## Mus musculus Ern2 Serine/threonine-protein kinase/endoribonuclease IRE2 [Q9Z2E3]

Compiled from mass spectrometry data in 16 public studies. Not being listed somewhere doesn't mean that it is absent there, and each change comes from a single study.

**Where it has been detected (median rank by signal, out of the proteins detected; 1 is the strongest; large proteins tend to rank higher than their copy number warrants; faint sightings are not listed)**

- Paneth cells (Mus musculus with Salmonella enterica) — rank 1300 of 4600 (1 study)
- Paneth cells — rank 1400 of 4600 (1 study)
- colon epithelium (Mus musculus with Citrobacter rodentium) — rank 1700 of 6300 (1 study)
- proximal colon — rank 1700 of 5900 (1 study)
- colon epithelial cells — rank 1900 of 5800 (4 studies, 1500 to 2800)
- intestinal epithelial cells — rank 2300 of 7300 (1 study)
- distal colon — rank 2200 of 6000 (1 study)
- ileum — rank 2800 of 6100 (1 study)
- gastric epithelial cells — rank 2400 of 4400 (1 study)
- colon — rank 4500 of 8200 (4 studies, 3300 to 5100)
- stomach — rank 4500 of 7700 (1 study)

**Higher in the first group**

- wild-type Citrobacter rodentium infection vs uninfected — intestinal epithelial cells isolated from the colon of mice — 1.4x (n=2)

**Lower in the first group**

- treated vs untreated — distal colon of mice — 1.5x (n=8)
- treated vs untreated — proximal colon of mice — 1.6x (n=8)

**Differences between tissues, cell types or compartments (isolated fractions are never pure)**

- distal vs proximal colon epithelium — Mus musculus — quantified only in proximal colon (n=4)
- villi vs crypts, both pair-fed — Mus musculus — 1.7x lower (n=7)